# Cation-exchange-extracted dissolved metabolites in Puget Sound seawater by reversed-phase LC-MS

Filtered water from 8 m depth in Puget Sound was acidified and extracted on a strong cation-exchange resin, which retains positively charged and zwitterionic small molecules. The ammonia eluate was separated by reversed-phase chromatography, which suits less polar compounds than HILIC, and analysed by positive-mode MS.

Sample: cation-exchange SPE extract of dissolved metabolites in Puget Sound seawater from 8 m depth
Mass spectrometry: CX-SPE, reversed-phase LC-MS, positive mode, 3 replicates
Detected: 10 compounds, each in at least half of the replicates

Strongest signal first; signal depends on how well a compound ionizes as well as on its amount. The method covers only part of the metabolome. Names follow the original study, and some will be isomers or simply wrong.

Betaine
Phenylalanine
Tyrosine
CAR 2:0
Pantothenic acid
Caffeine
Xanthine
Decarboxylated S-adenosylmethionine
Indole-3-acetonitrile
S-Adenosylmethionine

Glycine betaine dominates even on reversed-phase separation, followed by the aromatic amino acids phenylalanine and tyrosine. Caffeine can be a marker of wastewater input, though a low signal alone does not establish a source. S-adenosylmethionine and its decarboxylated form, the methyl and aminopropyl donors, are present at low signal.